Sec16b Protein transport protein Sec16B, Rattus norvegicus

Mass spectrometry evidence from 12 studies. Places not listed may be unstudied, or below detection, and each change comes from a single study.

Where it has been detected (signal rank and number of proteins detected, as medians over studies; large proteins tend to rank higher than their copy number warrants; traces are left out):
NR8383 macrophages; rank 110 of 1300 (1 study)
liver; rank 1200 of 3500 (10 studies, middle half 1100 to 1300)

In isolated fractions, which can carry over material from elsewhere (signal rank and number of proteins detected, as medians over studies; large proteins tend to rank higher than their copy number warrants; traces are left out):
liver, microsomes; rank 1400 of 5400 (1 study)

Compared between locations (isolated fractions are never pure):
Rattus norvegicus | liver vs brain | quantified only in liver (n=8, technical repeats)